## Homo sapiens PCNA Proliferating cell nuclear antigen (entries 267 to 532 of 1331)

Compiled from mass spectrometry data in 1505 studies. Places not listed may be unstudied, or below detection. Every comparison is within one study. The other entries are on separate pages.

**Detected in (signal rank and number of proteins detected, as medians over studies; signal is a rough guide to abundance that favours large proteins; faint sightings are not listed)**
- induced pluripotent stem cells; no. 330 of 7000 (20 studies, middle half 220 to 460)
- SET-2 cells; no. 300 of 5900 (1 study)
- HCC827 cells; no. 270 of 4500 (2 studies, 250 to 290)
- bladder cancer cell lines; no. 280 of 4900 (1 study)
- Huh7 cells; no. 320 of 6500 (14 studies, middle half 260 to 410)
- Caki-2 cells; no. 180 of 2100 (2 studies, 160 to 200)
- CD34+ hematopoietic stem/progenitor cells; no. 340 of 7000 (1 study)
- WM989-A6-G3 cells; no. 68 of 280 (1 study)
- SCC61 cells; no. 230 of 3300 (1 study)
- HT-29 cells; no. 350 of 7100 (6 studies, 160 to 1300)
- OE33 cells; no. 280 of 4600 (2 studies, 210 to 350)
- JSQ-3 cells; no. 230 of 3300 (1 study)
- AsPC-1 cells; no. 260 of 4000 (3 studies, 220 to 280)
- SW1990 cells; no. 340 of 7000 (1 study)
- MCF7 cells; no. 270 of 4200 (37 studies, middle half 190 to 330)
- neuroepithelial stem cells; no. 230 of 3200 (1 study)
- low-grade serous ovarian carcinoma cell lines; no. 300 of 5500 (1 study)
- KM12 cells; no. 310 of 5500 (2 studies, 270 to 350)
- U2OS cells; no. 290 of 4800 (20 studies, middle half 220 to 440)
- MD55A3 cells; no. 360 of 7700 (1 study)
- embryoid bodies; no. 350 of 7200 (1 study)
- SK-BR-3 cells; no. 310 of 5600 (3 studies, 270 to 330)
- OKF6/TERT1 cells; no. 270 of 4100 (1 study)
- frontal lobe; no. 230 of 3000 (1 study)
- HFFF-TERT fibroblasts; no. 350 of 6900 (2 studies, 300 to 390)
- HPDE cells; no. 210 of 2500 (1 study)
- LNCaP cells; no. 300 of 5000 (8 studies, middle half 250 to 610)
- A549 cells (Homo sapiens with Human adenovirus C serotype 5); no. 320 of 5600 (1 study)
- RPTEC/TERT1 cells; no. 240 of 3300 (2 studies, 220 to 270)
- HPAC cells; no. 210 of 2400 (3 studies, 190 to 300)
- cerebral organoids; no. 310 of 5400 (9 studies, middle half 260 to 410)
- H1792 cells; no. 230 of 2900 (1 study)
- NCI-H1650 cells; no. 250 of 3300 (1 study)
- HFE cells; no. 180 of 1700 (1 study)
- IMR-32 cells; no. 240 of 3200 (1 study)
- HD-MB03 cells; no. 280 of 4300 (2 studies, 180 to 390)
- K562 cells; no. 330 of 5900 (23 studies, middle half 200 to 460)
- brain endothelial cells; no. 400 of 8500 (1 study)
- HK-2 cells (Homo sapiens with Severe acute respiratory syndrome coronavirus 2); no. 290 of 4300 (1 study)
- Patu-T cells; no. 230 of 2800 (1 study)
- pelvis bone marrow; no. 320 of 5500 (1 study)
- Burkitt lymphoma tumor; no. 310 of 4900 (1 study)
- MDA-MB-231-LM2 cells; no. 330 of 5600 (1 study)
- Huh7 xenograft tumor (Homo sapiens with Mus musculus); no. 290 of 4400 (1 study)
- RPMI-8226 cells; no. 310 of 4900 (3 studies, 240 to 540)
- MDA-MB-231 cells; no. 280 of 4100 (40 studies, middle half 210 to 400)
- iPSC-derived neural stem cells; no. 170 of 1500 (1 study)
- HepAD38 cells; no. 290 of 4400 (1 study)
- RCC4 cells; no. 350 of 6300 (1 study)
- Mast97 cells; no. 420 of 8700 (1 study)
- 1BR3-hTERT cells; no. 380 of 7400 (1 study)
- HPNE cells; no. 310 of 4900 (1 study)
- KM12C cells; no. 370 of 6800 (1 study)
- pancreatic duct-like organoids; no. 320 of 5200 (2 studies, 300 to 340)
- colon cancer cells; no. 360 of 6100 (1 study)
- LN-18 cells; no. 220 of 2300 (1 study)
- BT-474 cells; no. 350 of 5800 (4 studies, 97 to 520)
- CD4+ T cells; no. 330 of 5200 (4 studies, 140 to 1100)
- HEK293T cells (Homo sapiens with Human immunodeficiency virus 1); no. 130 of 800 (1 study)
- SCC13 cells; no. 310 of 4400 (1 study)
- PC-3 cells; no. 360 of 5800 (10 studies, middle half 260 to 410)
- GAMG cells; no. 390 of 7000 (2 studies, 230 to 560)
- NCI-H23 cells; no. 350 of 5400 (2 studies, 340 to 350)
- mammary epithelial and breast cancer cell lines; no. 310 of 4300 (1 study)
- NCI-H1568 cells; no. 400 of 7200 (1 study)
- MKN cells; no. 220 of 2200 (1 study)
- NT2 cells; no. 370 of 6100 (2 studies, 310 to 440)
- pelvis; no. 360 of 5400 (1 study)
- tumor pericytes; no. 360 of 5600 (1 study)
- olfactory neuroepithelial cells; no. 260 of 2900 (1 study)
- HFFF-TERT fibroblasts (Homo sapiens with Human betaherpesvirus 5); no. 410 of 7000 (2 studies, 280 to 540)
- BPH1 cells; no. 190 of 1600 (1 study)
- SK-OV-3 cells; no. 310 of 3900 (5 studies, 240 to 1100)
- Huh7 cells (Homo sapiens with MERS coronavirus); no. 410 of 6900 (1 study)
- Hs 766T cells; no. 240 of 2400 (2 studies, 180 to 300)
- BT-20 cells; no. 380 of 6000 (2 studies, 240 to 530)
- A-498 cells; no. 360 of 5300 (2 studies, 300 to 420)
- HFFF-TERT fibroblasts (Homo sapiens with human cytomegalovirus); no. 380 of 5800 (1 study)
- hTERT-BJ-5ta fibroblasts; no. 240 of 2300 (1 study)
- UMRC-2 cells; no. 240 of 2400 (1 study)
- PL45 cells; no. 250 of 2500 (1 study)
- PC-3 and PC-3M cells; no. 260 of 2600 (1 study)
- H460 cells; no. 350 of 4800 (2 studies, 300 to 390)
- RT-112 cells; no. 260 of 2600 (2 studies, 33 to 480)
- SCC-25 cells; no. 290 of 3300 (1 study)
- patient-derived tumoroids; no. 410 of 6600 (1 study)
- 92-1 cells; no. 280 of 2900 (1 study)
- DKFZ-BT66 cells; no. 390 of 5700 (1 study)
- glioblastoma cells; no. 360 of 5000 (6 studies, 220 to 990)
- cancer-associated fibroblasts; no. 420 of 6700 (2 studies, 400 to 440)
- iPSC-derived neural stem cells (Homo sapiens with Dengue virus); no. 200 of 1500 (1 study)
- SW480 and SW620 cells; no. 310 of 3700 (1 study)
- LNCaP AI cells; no. 430 of 6700 (1 study)
- Calu-3 cells (Homo sapiens with Severe acute respiratory syndrome coronavirus 2); no. 450 of 7400 (4 studies, 420 to 510)
- pericytes; no. 430 of 6500 (1 study)
- N/TERT keratinocytes; no. 370 of 4700 (1 study)
- iPSC-derived myoblasts; no. 410 of 5700 (1 study)
- Caki-1 cells; no. 260 of 2200 (3 studies, 160 to 620)
- 786-O cells; no. 240 of 1900 (2 studies, 230 to 240)
- kidney endothelial cells; no. 510 of 8500 (1 study)
- DKFZ-BT40 cells; no. 420 of 5600 (1 study)
- colorectal cancer organoids; no. 380 of 4600 (4 studies, 160 to 490)
- MCF7 and T47D cells; no. 480 of 7400 (1 study)
- vertebra bone marrow; no. 410 of 5400 (1 study)
- dental pulp stem cells; no. 370 of 4400 (1 study)
- double-positive cells; no. 420 of 5800 (1 study)
- AC16 cells (Homo sapiens with Severe acute respiratory syndrome coronavirus 2); no. 370 of 4400 (1 study)
- T-ALL cells; no. 390 of 4800 (2 studies, 89 to 700)
- Huh7 cells (Homo sapiens with Poliovirus); no. 240 of 1800 (1 study)
- CFPAC-1 cells; no. 270 of 2200 (2 studies, 230 to 300)
- OVSAHO cells; no. 400 of 5000 (1 study)
- H1944 cells; no. 300 of 2700 (1 study)
- diffuse intrinsic pontine glioma cells; no. 290 of 2600 (1 study)
- MFM223 and MDA-MB-231 cells; no. 480 of 6900 (1 study)
- NIH:OVCAR-3 cells; no. 400 of 4900 (1 study)
- SK-N-SH cells (Homo sapiens with Severe acute respiratory syndrome coronavirus 2); no. 390 of 4600 (1 study)
- SUM159PT cells; no. 430 of 5600 (6 studies, 180 to 500)
- thymus; no. 320 of 3100 (1 study)
- CHLA-266 cells; no. 300 of 2700 (1 study)
- peripheral blood leukemia cells; no. 440 of 5600 (3 studies, 430 to 510)
- lung endothelial cells; no. 540 of 8500 (1 study)
- OSU-CLL cells; no. 170 of 840 (1 study)
- MNT-1 cells; no. 450 of 5800 (2 studies, 160 to 730)
- RPE1 cells; no. 320 of 3000 (5 studies, 240 to 430)
- RD cells; no. 520 of 7700 (2 studies, 450 to 600)
- SK-N-SH cells; no. 340 of 3300 (1 study)
- HEL92.1.7 cells; no. 460 of 5800 (1 study)
- NCI-H660 cells; no. 580 of 9500 (1 study)
- PSN1 cells; no. 560 of 8900 (1 study)
- fibroblasts; no. 450 of 5700 (6 studies, 240 to 1200)
- germinal vesicle oocytes; no. 470 of 6000 (1 study)
- VCaP cells; no. 480 of 6300 (2 studies, 360 to 600)
- Calu-3 cells; no. 530 of 7400 (2 studies, 450 to 610)
- 1411H cells; no. 280 of 2100 (1 study)
- ARPE-19 cells; no. 500 of 6600 (2 studies, 430 to 570)
- brain microvascular endothelial cells; no. 430 of 4900 (5 studies, 390 to 540)
- SUIT-2 cells; no. 300 of 2300 (2 studies, 240 to 350)
- TT cells; no. 560 of 8100 (1 study)
- ovarian tumor; no. 530 of 7300 (3 studies, 530 to 1000)
- astrocytes (Homo sapiens with Human immunodeficiency virus 1 with Severe acute respiratory syndrome coronavirus 2); no. 470 of 5600 (1 study)
- luminal progenitor cells; no. 480 of 5800 (1 study)
- NB1 cells; no. 580 of 8300 (2 studies, 460 to 700)
- cultured cancer cells; no. 580 of 8300 (1 study)
- iPSC-derived neural stem cells (Homo sapiens with Zika virus); no. 240 of 1500 (1 study)
- HEK293T cells (Homo sapiens with Human immunodeficiency virus 2); no. 180 of 820 (1 study)
- fibroblasts (Homo sapiens with human cytomegalovirus); no. 520 of 6600 (1 study)
- brainstem organoids; no. 360 of 3000 (1 study)
- iPSC-derived cardiomyocyte differentiation culture; no. 430 of 4400 (1 study)
- teratoma; no. 380 of 3400 (1 study)
- aortic endothelial cells; no. 510 of 6100 (2 studies, 420 to 600)
- glioblastoma stem cells; no. 360 of 2900 (2 studies, 91 to 620)
- Hs 578T cells; no. 490 of 5600 (2 studies, 420 to 570)
- THP-1 cells; no. 440 of 4400 (19 studies, middle half 210 to 590)
- MO3.13 cells; no. 290 of 1800 (4 studies, 220 to 480)
- medulloblastoma; no. 590 of 7700 (2 studies, 430 to 740)
- SK-N-SH cells (Homo sapiens with West Nile virus); no. 380 of 3200 (1 study)
- SU-DIPGXIII cells; no. 340 of 2600 (1 study)
- umbilical vein endothelial cells; no. 440 of 4100 (6 studies, 310 to 660)
- ABC-1 cells; no. 390 of 3300 (1 study)
- brain organoids (Homo sapiens with Oropouche virus); no. 500 of 5200 (1 study)
- PANC-1 and stellate cell co-culture; no. 320 of 2200 (1 study)
- pancreatic ductal adenocarcinoma xenograft (Homo sapiens with Mus musculus); no. 370 of 2800 (1 study)
- peripheral blood AML blasts; no. 520 of 5500 (1 study)
- MDA-MB-436 cells; no. 280 of 1600 (1 study)
- SNU-475 cells; no. 220 of 1000 (1 study)
- SK-N-SH cells (Homo sapiens with Japanese encephalitis virus); no. 400 of 3200 (1 study)
- ovarian clear cell carcinoma cells; no. 550 of 6100 (1 study)
- lentoid bodies; no. 660 of 8700 (1 study)
- imBMEP-A cells; no. 420 of 3500 (1 study)
- AML blasts; no. 540 of 5800 (2 studies, 480 to 600)
- cholangiocytes; no. 620 of 7500 (1 study)
- pancreatic cancer cells; no. 570 of 6300 (3 studies, 320 to 1300)
- HUVEC; no. 570 of 6300 (6 studies, 300 to 1300)
- KMS-34 cells; no. 490 of 4700 (1 study)
- glioblastoma primary cells; no. 410 of 3200 (1 study)
- Huh1 cells; no. 560 of 5900 (2 studies, 320 to 790)
- lung adenocarcinoma cells; no. 540 of 5600 (3 studies, 29 to 1800)
- NCI-H2030 cells; no. 540 of 5600 (2 studies, 360 to 730)
- HSC-6 cells; no. 420 of 3200 (1 study)
- LM3 cells; no. 530 of 5300 (1 study)
- KURAMOCHI cells; no. 520 of 5100 (1 study)
- HMy2.C1R cells; no. 650 of 7700 (1 study)
- differentiated neural progenitor cells; no. 570 of 5900 (1 study)
- bone marrow; no. 460 of 3800 (2 studies, 450 to 470)
- prostate tumor xenograft; no. 290 of 1500 (1 study)
- intrahepatic cholangiocarcinoma cell lines; no. 390 of 2700 (1 study)
- A375R cells; no. 570 of 5600 (1 study)
- HaCaT cells; no. 360 of 2300 (10 studies, middle half 180 to 460)
- KGN cells; no. 480 of 4100 (3 studies, 470 to 790)
- RERF-LC-KJ cells; no. 430 of 3300 (1 study)
- OVCAR-3 cells; no. 650 of 7300 (3 studies, 630 to 1200)
- iPS cells; no. 440 of 3400 (5 studies, 300 to 560)
- astrocytes (Homo sapiens with Severe acute respiratory syndrome coronavirus 2); no. 570 of 5600 (1 study)
- SUIT-2.028 cells; no. 320 of 1700 (1 study)
- tumor; no. 610 of 6200 (1 study)
- aortic smooth muscle cells; no. 560 of 5300 (1 study)
- MRC-5 cells; no. 530 of 4700 (2 studies, 370 to 690)
- BT12 cells; no. 380 of 2400 (1 study)
- breast cell lines; no. 380 of 2300 (1 study)
- RH36 cells; no. 510 of 4300 (1 study)
- C-33 A cells; no. 290 of 1400 (1 study)
- lymphoblastoid cells; no. 470 of 3600 (2 studies, 270 to 680)
- NCI-H838 cells; no. 440 of 3100 (1 study)
- Huh7 cells (Homo sapiens with Zika virus); no. 340 of 1800 (1 study)
- neuroblastoma cells; no. 310 of 1600 (3 studies, 160 to 340)
- MRC-5 cells (Homo sapiens with Simian adenovirus Y25 with Severe acute respiratory syndrome coronavirus 2); no. 620 of 5900 (1 study)
- HLE-B3 cells; no. 540 of 4600 (1 study)
- nasal mucosa; no. 500 of 4000 (1 study)
- hCMEC/D3 cells; no. 590 of 5500 (2 studies, 420 to 770)
- liver endothelial cells; no. 740 of 8400 (1 study)
- cardiac endothelial cells; no. 740 of 8400 (1 study)
- kidney tubular epithelial cells; no. 780 of 9200 (1 study)
- mesangial cells; no. 680 of 6800 (1 study)
- kidney organoids; no. 510 of 3800 (2 studies, 360 to 660)
- K029A cells; no. 670 of 6600 (1 study)
- pancreatic neuroendocrine neoplasm; no. 690 of 7000 (1 study)
- choroid plexus organoids; no. 660 of 6300 (1 study)
- CuFi-5 cells; no. 500 of 3700 (1 study)
- MCF7-TR cells; no. 300 of 1300 (1 study)
- acute myeloid leukemia cells; no. 540 of 4300 (1 study)
- jejunal enteroids; no. 680 of 6700 (1 study)
- BEAS-2B cells; no. 420 of 2500 (3 studies, 110 to 430)
- Huh7 cells (Homo sapiens with Dengue virus); no. 360 of 1800 (1 study)
- limbal epithelial stem cells; no. 530 of 4100 (1 study)
- H292 cells; no. 340 of 1700 (1 study)
- myotubes; no. 490 of 3500 (2 studies, 430 to 550)
- medulloblastoma tumor; no. 770 of 8300 (1 study)
- bone marrow stromal stem cells; no. 510 of 3700 (1 study)
- THP-1 cells (Homo sapiens with Semliki Forest virus); no. 600 of 4900 (1 study)
- iPSC-derived cardiac cells; no. 700 of 6800 (1 study)
- CHME3 cells; no. 530 of 3800 (1 study)
- AMO-1 cells; no. 540 of 3900 (2 studies, 300 to 790)
- NCH82 cells; no. 440 of 2600 (1 study)
- NUGC cells; no. 410 of 2200 (1 study)
- BT40 cells; no. 590 of 4600 (1 study)
- HFF-1 cells; no. 600 of 4700 (4 studies, 460 to 1400)
- endothelial colony forming cells; no. 800 of 8300 (1 study)
- SK-HEP-1 cells; no. 530 of 3600 (1 study)
- NCI-H929 cells; no. 820 of 8500 (1 study)
- fibroblasts (Homo sapiens with Human betaherpesvirus 5); no. 740 of 6900 (1 study)
- RC-K8 cells; no. 800 of 7800 (1 study)
- peripheral blood leukocytes; no. 580 of 4100 (1 study)
- HFFF2 cells; no. 740 of 6700 (1 study)
- ascending colon; no. 430 of 2300 (1 study)
- placenta barrier model; no. 760 of 7000 (1 study)
- iPSC-derived neuronal cells; no. 800 of 7600 (1 study)
- KCNR cells; no. 850 of 8700 (1 study)
- H226 cells; no. 510 of 3100 (1 study)
- dermal lymphatic endothelial cells; no. 630 of 4600 (1 study)
- testis; no. 580 of 3900 (2 studies, 400 to 760)
- RMG-1 cells; no. 470 of 2500 (1 study)
- PEO1 cells; no. 740 of 6300 (1 study)
- CD8+ T cells; no. 460 of 2400 (4 studies, 83 to 1100)
- H441 cells; no. 820 of 7600 (3 studies, 570 to 1000)
- trophectoderm stem cells; no. 520 of 3000 (1 study)
- monocytes; no. 520 of 2900 (4 studies, 450 to 940)
- 143B cells; no. 650 of 4500 (1 study)
- keratinocytes; no. 620 of 4100 (6 studies, 350 to 730)
- bone marrow mesenchymal progenitor cells; no. 570 of 3500 (1 study)
- oocytes; no. 430 of 1900 (1 study)
- KM12L4a cells; no. 740 of 5600 (1 study)
- pluripotent stem cell-derived neurons; no. 630 of 4100 (1 study)
- BxPC-3 cells; no. 530 of 2800 (4 studies, 110 to 930)
- skin fibroblasts; no. 630 of 4100 (9 studies, middle half 490 to 660)
- epidermis of skin equivalent; no. 600 of 3700 (1 study)
- bone marrow mesenchymal stem cells; no. 630 of 4000 (3 studies, 370 to 910)